# PIP1-5 Probable aquaporin PIP1-5, Arabidopsis thaliana [Q8LAA6]

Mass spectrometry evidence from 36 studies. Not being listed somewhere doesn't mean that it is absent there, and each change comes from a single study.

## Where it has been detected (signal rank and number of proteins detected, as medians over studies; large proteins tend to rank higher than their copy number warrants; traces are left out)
root	#700 of 5700 (6 studies, 330 to 3000)
shoot	#720 of 4400 (5 studies, 390 to 2700)
seedling (Arabidopsis thaliana with Actinacidiphila bryophytorum)	#770 of 2400 (1 study)
leaf	#800 of 2600 (5 studies, 600 to 1800)
seedling (Arabidopsis thaliana with Actinacidiphila cocklensis)	#820 of 2400 (1 study)
seedling	#1400 of 4300 (7 studies, 460 to 2800)
leaf epidermis (Arabidopsis thaliana with Fusarium graminearum)	#1300 of 3600 (1 study)
whole plant	#1500 of 4600 (5 studies, 520 to 3300)
rosette	#1900 of 4600 (2 studies, 1600 to 2200)
leaf epidermis	#2100 of 3700 (1 study)

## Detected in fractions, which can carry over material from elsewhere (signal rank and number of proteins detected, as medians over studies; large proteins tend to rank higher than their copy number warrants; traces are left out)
leaf, lipid droplets	#28 of 140 (1 study)
root, plasma membrane	#200 of 4800 (1 study)
leaf, Golgi apparatus	#120 of 730 (1 study)
leaf, membranes	#440 of 2000 (2 studies, 270 to 620)
shoot, thylakoids	#740 of 2600 (1 study)

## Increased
roots of 11-day-old Arabidopsis thaliana seedlings | 10 mM KNO3 vs 1 mM KNO3, in Col-0 wild type | 1.6× (n=4)
Arabidopsis thaliana Col-0 plants | carbon starvation vs control with carbon | 1.8× (n=4)
Arabidopsis thaliana plants | carbon starvation vs control with carbon, in atg5 knockout | 1.7× (n=4)

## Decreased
leaves of mature rosette of Arabidopsis thaliana | ciaf1-1 mutant vs wild type Col-0 | 1.9× (n=2)
leaves of 28-day-old Arabidopsis thaliana plants | pNHP1 line vs wild type | 1.8× (n=3)
leaves of 28-day-old Arabidopsis thaliana plants | pNHP2 line vs wild type | 1.8× (n=3)
seedlings of Arabidopsis thaliana Col-0 | gun1-101 clpc1 double mutant (20 days) vs wild type (11 days) | 1.9× (n=3)
12-day-old Arabidopsis thaliana seedlings | snap33-1 mutant vs wild type | 1.6× (n=3)
Arabidopsis thaliana plants | nitrogen starvation vs control with nitrogen, in atg7 knockout | 1.8× (n=4)

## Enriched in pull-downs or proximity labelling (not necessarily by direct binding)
miniTurbo proximity-labelling pull-downs from Arabidopsis thaliana seedlings | NRL5-miniTurbo pull-down vs promoter-only YFP-miniTurbo, both on control plates | 2.7× (n=6)

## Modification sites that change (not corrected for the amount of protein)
K14 ubiquitination (K-ε-GG) (Q8LAA6): 10-day-old Arabidopsis thaliana seedlings | dexamethasone (10 µM, 6 h, VND7 induction) vs mock, in VND7-VP16-GR line | 2.2× higher (n=4)